== RAB11-binding protein RELCH (Relch) in Mus musculus [Q148V7] ==

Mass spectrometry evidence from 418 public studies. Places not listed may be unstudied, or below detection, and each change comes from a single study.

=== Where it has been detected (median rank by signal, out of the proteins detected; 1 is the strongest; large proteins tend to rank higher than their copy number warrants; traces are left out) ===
* thalamus; rank 580 of 8800 (1 study)
* mixed forebrain culture; rank 510 of 3300 (1 study)
* medial prefrontal cortex; rank 470 of 2400 (1 study)
* primary neurons; rank 930 of 9200 (1 study)
* MII oocytes; rank 740 of 5200 (3 studies, 490 to 1100)
* full-grown oocytes; rank 600 of 3200 (2 studies, 550 to 650)
* spermatocytes; rank 890 of 7000 (1 study)
* late 1-cell embryo; rank 860 of 5200 (2 studies, 670 to 1000)
* 4-cell embryo; rank 720 of 3600 (2 studies, 660 to 790)
* cultured hippocampal neurons; rank 800 of 4400 (1 study)
* late 2-cell embryo; rank 880 of 5200 (2 studies, 740 to 1000)
* prefrontal cortex; rank 930 of 5600 (4 studies, 340 to 1100)
* colon epithelial cells; rank 1100 of 6800 (3 studies, 680 to 2500)
* MH22a cells; rank 1100 of 6300 (1 study)
* cortical neurons (Mus musculus with West Nile virus); rank 980 of 4800 (1 study)
* nucleus accumbens; rank 850 of 3400 (2 studies, 730 to 970)
* dentate gyrus; rank 930 of 3800 (2 studies, 860 to 1000)
* corpus callosum; rank 1100 of 5100 (2 studies, 700 to 1500)
* cortex; rank 1100 of 5400 (2 studies, 900 to 1400)
* 1-cell embryo; rank 720 of 2000 (2 studies, 590 to 840)
* osteoclasts; rank 960 of 3400 (1 study)
* 2-cell embryo; rank 710 of 1800 (2 studies, 590 to 830)
* brain; rank 1100 of 4400 (43 studies, middle half 790 to 1600)
* germinal vesicle oocytes; rank 1100 of 3800 (2 studies, 850 to 1300)
* striatum; rank 1300 of 5700 (7 studies, 940 to 2300)
* 8-cell embryo; rank 850 of 2400 (3 studies, 720 to 880)
* hypothalamus; rank 1400 of 6000 (7 studies, 1100 to 2400)
* forebrain; rank 1200 of 4700 (2 studies, 950 to 1500)
* cortical neurons; rank 1300 of 5200 (8 studies, middle half 1000 to 1900)
* midbrain; rank 1300 of 5100 (1 study)
* mini-oocytes; rank 1400 of 6000 (1 study)
* cortical astrocytes; rank 1500 of 6500 (1 study)
* cerebral cortex; rank 1300 of 4800 (14 studies, middle half 1000 to 1500)
* embryo head; rank 1600 of 7400 (1 study)
* hippocampal neurons; rank 1600 of 7300 (2 studies, 1000 to 2200)
* 3T3-L1 adipocytes; rank 1100 of 3000 (1 study)
* hippocampus; rank 1300 of 4200 (39 studies, middle half 890 to 1700)
* cortico-hippocampal neurons; rank 1300 of 3800 (1 study)
* oocytes; rank 1100 of 2800 (6 studies, 560 to 1400)
* E0771 cells; rank 1700 of 6000 (1 study)
* oocytes and preimplantation embryos; rank 1100 of 2600 (1 study)
* distal colon; rank 1700 of 6000 (1 study)
* glomeruli; rank 2200 of 9700 (1 study)
* metaphase II oocytes; rank 910 of 1600 (1 study)
* B16-F10 cells; rank 1900 of 7400 (1 study)
* spermatogonia; rank 1800 of 5900 (2 studies, 1200 to 2300)
* frontal cortex; rank 1700 of 5400 (2 studies, 1500 to 1900)
* cortical cultures (Mus musculus with Human alphaherpesvirus 1); rank 1500 of 4100 (1 study)
* olfactory bulb; rank 1400 of 3600 (3 studies, 640 to 1900)
* hippocampal CA pyramidal cell layer; rank 1500 of 3800 (1 study)
* round spermatids; rank 1900 of 6100 (2 studies, 1100 to 2700)
* NSC-34 cells; rank 1900 of 6300 (1 study)
* neural retina; rank 1900 of 6200 (2 studies, 1700 to 2100)
* muscle; rank 1400 of 3500 (1 study)
* proximal colon; rank 1900 of 5900 (1 study)
* pericytes; rank 1700 of 5000 (1 study)
* podocytes; rank 2200 of 7400 (1 study)
* blastocyst; rank 1700 of 4400 (3 studies, 1700 to 1800)
* dentate gyrus granule cell layer; rank 1600 of 3700 (1 study)
* spinal cord neural stem cells; rank 1900 of 5400 (1 study)
* testis; rank 2200 of 7200 (5 studies, 1700 to 2600)
* cerebellum; rank 2000 of 5500 (9 studies, middle half 1900 to 2000)
* sperm; rank 1800 of 4600 (2 studies, 1500 to 2100)
* lung fibroblasts; rank 2300 of 7100 (1 study)
* ileum; rank 2200 of 6100 (1 study)
* retina; rank 1900 of 4500 (10 studies, middle half 1200 to 2200)
* N9 microglia; rank 2300 of 6300 (1 study)
* iKras PDAC cells; rank 2100 of 5100 (1 study)
* Neuro-2a cells; rank 2500 of 7200 (2 studies, 2100 to 2900)
* primary myoblasts; rank 2100 of 5000 (2 studies)
* fibroblasts; rank 2600 of 7900 (1 study)
* brainstem; rank 2100 of 5000 (2 studies, 1900 to 2300)
* epididymal white adipose tissue; rank 2400 of 6200 (3 studies, 2100 to 3300)
* reticulocytes; rank 1400 of 2000 (1 study)
* heart left ventricle; rank 2200 of 5100 (1 study)
* hepatocytes; rank 2700 of 7700 (2 studies, 2300 to 3200)
* heart; rank 2200 of 4800 (9 studies, middle half 2000 to 3000)
* CD8+ T cells; rank 2800 of 7700 (3 studies, 2400 to 4700)
* ventral tegmental area; rank 1800 of 3200 (1 study)
* NIH-3T3 cells; rank 2400 of 5700 (5 studies, 2100 to 3200)
* forebrain excitatory neurons; rank 2200 of 4700 (1 study)
* MutuDC cells; rank 2600 of 6400 (1 study)
* colon (Mus musculus with Citrobacter rodentium); rank 2200 of 4700 (1 study)
* MIN6 cells; rank 2500 of 5600 (2 studies, 2000 to 2900)
* spinal cord; rank 1900 of 3400 (4 studies, 1300 to 2100)
* cardiac outflow tract; rank 2600 of 6200 (1 study)
* B16 cells; rank 2500 of 5600 (1 study)
* cortical cultures; rank 2200 of 4200 (1 study)
* liver endothelial cells; rank 2200 of 4100 (1 study)
* Hepa 1-6 cells; rank 3100 of 7800 (1 study)
* jejunum; rank 3100 of 7600 (2 studies, 2700 to 3400)
* colon epithelium (Mus musculus with Citrobacter rodentium); rank 2800 of 6300 (1 study)
* Purkinje cells; rank 1800 of 2600 (1 study)
* subcutaneous adipose tissue; rank 3400 of 8700 (1 study)
* dorsal root ganglion; rank 3200 of 7900 (3 studies, 1800 to 3500)
* intestine; rank 3200 of 7800 (2 studies, 2800 to 3700)
* colon; rank 2900 of 6100 (6 studies, 1200 to 4100)
* astrocytes; rank 3000 of 6400 (2 studies, 2800 to 3100)
* intestinal epithelial cells; rank 3200 of 7300 (1 study)
* intestinal crypts; rank 2400 of 4100 (1 study)
* calvarial osteoblasts; rank 2600 of 4800 (1 study)
* visceral adipose tissue; rank 3600 of 8700 (1 study)
* mast cells; rank 3100 of 6600 (1 study)
* C2C12 cells; rank 3200 of 7200 (1 study)
* granulosa cells; rank 2200 of 3200 (1 study)
* lung tumor; rank 2700 of 5000 (2 studies, 2400 to 3000)
* neocortex; rank 2800 of 5100 (1 study)
* AML12 cells; rank 2500 of 4100 (3 studies, 2400 to 4700)
* fetal liver HSPCs; rank 2400 of 3800 (1 study)
* cecum; rank 2600 of 4200 (1 study)
* tenocytes; rank 3100 of 6200 (1 study)
* kidney; rank 3100 of 5800 (16 studies, middle half 2200 to 3600)
* pancreatic islets; rank 3500 of 7200 (4 studies, 3400 to 3800)
* embryonic fibroblasts; rank 3300 of 6600 (16 studies, middle half 2500 to 3700)
* nucleus pulposus; rank 2700 of 4300 (1 study)
* liver sinusoidal endothelial cells; rank 3300 of 6500 (1 study)
* lung; rank 3300 of 6500 (12 studies, middle half 2400 to 3600)
* embryonic stem cells; rank 3200 of 5900 (14 studies, middle half 2700 to 3700)
* glomerular endothelial cells; rank 2600 of 4000 (1 study)
* bone marrow-derived macrophages; rank 3700 of 8000 (2 studies, 2900 to 4500)
* B cells; rank 3500 of 7000 (2 studies, 3000 to 3900)
* GT1-7 cells; rank 2500 of 3700 (1 study)
* liver; rank 3200 of 5900 (36 studies, middle half 2500 to 3600)
* paw skin; rank 3500 of 6900 (2 studies, 3100 to 3900)
* small intestine; rank 3200 of 6000 (2 studies, 2900 to 3600)
* right ventricle; rank 2900 of 4900 (1 study)
* stomach; rank 3700 of 7700 (3 studies, 3200 to 4500)
* left ventricle; rank 2900 of 4800 (3 studies, 1500 to 3700)
* Paneth cells; rank 2900 of 4600 (1 study)
* T cells; rank 3700 of 7400 (1 study)
* Paneth cells (Mus musculus with Salmonella enterica); rank 2900 of 4600 (1 study)
* bone marrow inflammatory monocytes; rank 3500 of 6700 (1 study)
* skin fibroblasts; rank 3200 of 5400 (1 study)
* spleen; rank 3900 of 8300 (5 studies, 1700 to 5400)
* bEnd.3 cells; rank 3200 of 5300 (2 studies, 2800 to 3500)
* large intestine; rank 3800 of 7300 (1 study)
* brain endothelial cells; rank 3300 of 5500 (3 studies, 2000 to 3500)
* embryonic cerebral cortex; rank 3500 of 6200 (2 studies, 3200 to 3800)
* RAW264.7 cells; rank 3100 of 4900 (1 study)
* Ba/F3 cells; rank 3300 of 5300 (2 studies, 3200 to 3300)
* glomerulus; rank 3200 of 5000 (4 studies, 840 to 4000)
* kidney glomerulus; rank 4200 of 8800 (1 study)
* pluripotent stem cells; rank 3800 of 7000 (1 study)
* hepatoma cells; rank 4200 of 8600 (1 study)
* brown adipose tissue; rank 3700 of 6600 (2 studies, 3300 to 4100)
* gastric epithelial cells; rank 3000 of 4400 (1 study)
* LM3 cells; rank 3500 of 5800 (1 study)
* mIMCD-3 cells; rank 3300 of 5100 (2 studies, 2900 to 3800)
* blood progenitor cells; rank 4200 of 8300 (1 study)
* muscle stem cells; rank 3900 of 6900 (1 study)
* Th2 cells; rank 4000 of 7200 (2 studies, 3600 to 4300)
* BV-2 cells; rank 4000 of 7100 (2 studies, 3800 to 4200)
* AML cells; rank 3500 of 5600 (1 study)
* gastruloids; rank 3500 of 5500 (1 study)
* lung adenocarcinoma cells; rank 3600 of 5500 (1 study)
* sciatic nerve; rank 4100 of 7000 (3 studies, 2100 to 4600)
* subcutaneous white adipose tissue; rank 4100 of 6900 (2 studies, 3700 to 4400)
* activated B cells; rank 4500 of 7800 (2 studies, 4100 to 4900)
* CGR8 cells; rank 4000 of 6000 (1 study)
* γδT17 cells; rank 4100 of 6100 (1 study)
* IMG microglial cells; rank 4600 of 7700 (2 studies, 3700 to 5600)
* gonadal adipose tissue; rank 4200 of 6400 (1 study)
* cytotoxic T cells; rank 4400 of 6800 (3 studies, 4200 to 4600)
* Th17 cells; rank 4200 of 6000 (1 study)
* diaphragm; rank 4200 of 6100 (1 study)
* cultured microglia; rank 4600 of 7000 (1 study)
* kidney tubules; rank 4400 of 6600 (1 study)
* spinal cord stem cell cultures; rank 4900 of 7700 (1 study)
* thoracic aorta; rank 5000 of 7900 (1 study)
* thymus; rank 5000 of 8000 (1 study)
* posterior presomitic mesoderm; rank 5000 of 7400 (1 study)
* lymph node T cells; rank 4900 of 7000 (1 study)
* CD4+ T cells; rank 4900 of 7100 (1 study)
* spinal cord macrophages; rank 5400 of 8400 (1 study)
* mammary xenograft tumor (Homo sapiens with Mus musculus); rank 5400 of 8100 (1 study)
* ovary; rank 5300 of 7900 (1 study)
* somites; rank 5200 of 7500 (1 study)

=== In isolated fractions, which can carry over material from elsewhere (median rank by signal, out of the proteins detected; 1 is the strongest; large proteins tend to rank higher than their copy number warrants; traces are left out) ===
* cerebral cortex, synaptoneurosomes; rank 520 of 8600 (1 study)
* hippocampus, soluble fraction; rank 220 of 1500 (1 study)
* brain, extracellular vesicles; rank 530 of 3700 (1 study)
* hippocampus, FACS-sorted mossy fiber synaptosomes; rank 480 of 2400 (1 study)
* hippocampus, synaptosomes; rank 720 of 4800 (3 studies, 620 to 2100)
* primary myoblasts, cytoplasm; rank 780 of 3800 (1 study)
* brain, synaptic vesicles; rank 710 of 3100 (1 study)
* brain, synaptoneurosomes; rank 940 of 4300 (1 study)
* hippocampus, cytosol; rank 1300 of 7800 (1 study)
* cerebral cortex, synaptosomes; rank 1200 of 6400 (2 studies, 720 to 1700)
* cerebral cortex, cytosol; rank 1400 of 8200 (1 study)
* brain, membranes; rank 1100 of 4600 (1 study)
* synaptosomes; rank 890 of 3000 (1 study)
* striatum, synaptosomes; rank 2100 of 7800 (1 study)

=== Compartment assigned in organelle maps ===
* cytoplasm; liver

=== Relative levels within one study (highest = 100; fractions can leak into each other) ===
* germinal vesicle oocytes 100, 1-cell embryo 99, 2-cell embryo 91, metaphase II oocytes 84, down to blastocyst 27
* brain 100, liver 47, kidney 43
* late 1-cell embryo 100, MII oocytes 95, 4-cell embryo 93, late 2-cell embryo 88, down to blastocyst 40
* BV-2 cells 100, cultured microglia 58, microglia 11
* brain 100, kidney 46, liver 41
* brain 100, small intestine 44, lung 41, kidney 40, down to subcutaneous white adipose tissue 24
* sciatic nerve 100, dorsal spinal cord 72, dorsal root ganglion 46, paw skin 35

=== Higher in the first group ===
* splenic CD23+ B cells from mice, purified and stimulated in vitro | TLR9 ligand added vs none, in wild-type B cells stimulated with anti-IgM and anti-CD40 | 1.5× (n=4)
* splenic CD23+ B cells from mice, purified and stimulated in vitro | TLR9 ligand added vs none, in Rock1 knockout B cells stimulated with anti-IgM and anti-CD40 | 1.5× (n=4)
* primary CD4+ T cells from mice transduced with a Foxk1 vector vs primary CD4+ T cells from mice transduced with an empty vector | FOXK1 overexpression vs empty vector, both activated with CD3/CD28 for 48 h | 1.7× (n=4)
* mouse embryonic fibroblasts and early iPSC colonies during reprogramming with Yamanaka factors | day 3 vs day 0 of reprogramming, CYLD-deficient | 1.6× (n=3)
* inguinal white adipose tissue of adult male C57BL/6J mice | high-fat diet-induced obesity vs chow-fed control | 1.6× (n=5)
* mouse macrophages in culture | Neisseria OMVs (50 µg/mL, 24 h) vs PBS | 1.7× (n=3)
* neocortex lysate of CD-1 mice | E15.5 vs E14 | 2.9× (n=3)
* primary hepatocytes isolated from liver of adult male C57BL/6NTac mice and 2D-cultured vs liver of adult male C57BL/6NTac mice | 24 h 2D culture of primary hepatocytes vs whole liver | 4.3× (n=8)
* primary myoblasts isolated from mouse gastrocnemius muscle and expanded in culture | ERK inhibitor (24 h) vs DMSO | 1.7× (n=3)

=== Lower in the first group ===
* B cells purified from lymph nodes of adult C57BL/6 mice | anti-CD40 (40 h) vs naive | 1.5× (n=3)
* B cells purified from lymph nodes of adult C57BL/6 mice | anti-IgM (40 h) vs naive | 1.5× (n=3)
* blastocysts from C57BL/6J female x PWK/PhJ male mice, cultured in vitro from 8-cell embryos vs full-grown oocytes of C57BL/6J female mice | blastocyst vs full-grown oocyte | 5.7× (n=2)
* EpCAM+ colonic epithelial cells sorted from distal colon of C57BL/6 mice | wild-type C. rodentium-attached cells (6 dpi) vs uninfected | 1.4× (n=3)
* EpCAM+ colonic epithelial cells sorted from distal colon of C57BL/6 mice | CRM12 C. rodentium-attached cells (6 dpi) vs uninfected | 1.5× (n=3)
* mouse embryonic fibroblasts and early iPSC colonies during reprogramming with Yamanaka factors | CYLD-deficient vs wild-type, day 3 of reprogramming | 1.6× (n=3)
* mouse embryonic fibroblasts and early iPSC colonies during reprogramming with Yamanaka factors | CYLD-deficient vs wild-type, day 4 of reprogramming | 1.9× (n=3)
* mouse E14Tg2a embryonic stem cells | serum/LIF steady state vs 2iL ground state | 1.8× (n=3)
* mouse E14Tg2a embryonic stem cells | epiblast-like stem cells (72 h) vs 2iL ground state | 1.7× (n=3)
* mouse E14Tg2a embryonic stem cells | CHIR99021 only (PD0325901 withdrawn) for 1 day vs 2iL | 1.6× (n=3)
* epididymal visceral white adipose tissue of mice | 4 weeks high-fat diet then 4 weeks chow vs 8 weeks regular chow | 2.6× (n=5)
* immortalized bone-marrow-derived macrophages from mice | extracellular Kdo2-lipid A (1 ng/mL, 24 h) vs untreated | quantified only in Untreated (n=3)
* intestinal epithelial cells isolated from the colon of mice | wild-type Citrobacter rodentium infection vs uninfected | 1.4× (n=2)
* oocyte-like cells (mini-oocytes) induced in culture from mouse embryonic stem cells vs fully grown oocytes collected from ovaries of mice | 4F mini-oocytes (day 21) vs in vivo fully grown oocytes | 3.1× (n=3)
* oocyte-like cells (mini-oocytes) induced in culture from mouse embryonic stem cells vs fully grown oocytes collected from ovaries of mice | 8F mini-oocytes (day 21) vs in vivo fully grown oocytes | 2.4× (n=3)

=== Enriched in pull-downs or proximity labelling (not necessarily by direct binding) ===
* streptavidin pull-downs from L3-L5 dorsal root ganglia of adult mice fed biotin water | Advillin-Cre TurboID vs Cre-negative control, both given biotin water | 9.9× (n=8)
* Cplx4 peptide affinity purifications from detergent extracts of adult mouse retina | wild-type Cplx4 peptide pull-down vs SNARE-binding-deficient mutant Cplx4 peptide pull-down | quantified only in Cplx4 wild type (n=6, technical repeats)

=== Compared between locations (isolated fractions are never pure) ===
* Mus musculus | brain capillary fraction vs whole brain lysate | 3.2× lower (n=4)
* Mus musculus | isolated brain endothelial cells vs full brain tissue | 3.3× lower (n=4)
* Mus musculus | cerebellum vs frontal cortex | 1.7× lower (n=8)
* Mus musculus | dorsal spinal cord vs dorsal root ganglia | 1.6× higher (n=6)
* Mus musculus | kidney vs brain | 2.3× lower (n=2)
* Mus musculus | kidney vs brain | 2.2× lower (n=2)
* Mus musculus nuclear extract | kidney vs liver, ZT7 | 1.5× higher (n=3)
* Mus musculus | liver vs brain | 2.1× lower (n=2)
* Mus musculus | liver vs brain | 2.5× lower (n=2)
* Mus musculus | podocytes vs endothelial cells | 1.8× lower (n=5)

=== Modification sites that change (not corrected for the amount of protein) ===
* S167 phosphorylation (Q148V7): mouse Ba/F3 pro-B cells expressing JAK2 V617F | Ybx1 shRNA knockdown vs non-targeting shRNA | 2× higher (n=4)
* S170 phosphorylation (Q148V7): mouse Ba/F3 pro-B cells expressing JAK2 V617F | Ybx1 shRNA knockdown vs non-targeting shRNA | 2.1× higher (n=4)
* S180 phosphorylation (Q148V7): brain (anterior left hemisphere) of mice | P301S (PS19) tauopathy model vs wild type | 1.6× higher (n=4)
* S180 and/or T183 and/or S186 phosphorylation (Q148V7): mouse Ba/F3 pro-B cells expressing JAK2 | EPO vs untreated, wild-type JAK2 | 1.7× lower (n=4)
* S180 and/or T183 and/or S186 phosphorylation (Q148V7): mouse Ba/F3 pro-B cells expressing JAK2 | ruxolitinib and EPO vs EPO alone, wild-type JAK2 | 2.4× higher (n=4)
* S193 phosphorylation (Q148V7): mouse Ba/F3 pro-B cells expressing JAK2 V617F | Ybx1 shRNA knockdown vs non-targeting shRNA | 3× lower (n=4)
* S193 phosphorylation (Q148V7): brain (anterior left hemisphere) of mice | P301S (PS19) tauopathy model vs wild type | 1.6× lower (n=4)
* S193 phosphorylation (Q148V7): ULK1/ULK2 double knockout mouse embryonic fibroblasts | HBSS starvation (1 h) vs fed DMEM, in ULK1-re-expressing cells | 2× higher (n=5)
* S422 phosphorylation (Q148V7): mouse 3T3-L1 adipocytes differentiated in culture | chronic insulin vs untreated, both insulin-stimulated | 2.2× lower (n=4)
* S422 phosphorylation (Q148V7): mouse 3T3-L1 adipocytes differentiated in culture | dexamethasone vs untreated, both insulin-stimulated | 1.9× lower (n=4)
* S422 phosphorylation (Q148V7): mouse 3T3-L1 adipocytes differentiated in culture | dexamethasone vs untreated, both unstimulated | 2× lower (n=4)
* S422 phosphorylation (Q148V7): mouse Ba/F3 pro-B cells expressing JAK2 V617F | Ybx1 shRNA knockdown vs non-targeting shRNA | 2.2× higher (n=4)
* S56 phosphorylation (Q148V7): mouse embryonic stem cells (E14TG2a) differentiated towards epiblast-like cells | 72 h of epiblast-like cell induction vs untreated | 2.6× higher (n=4)
* T143 phosphorylation (Q148V7): mouse 3T3-L1 adipocytes differentiated in culture | dexamethasone vs untreated, both unstimulated | 3.7× lower (n=4)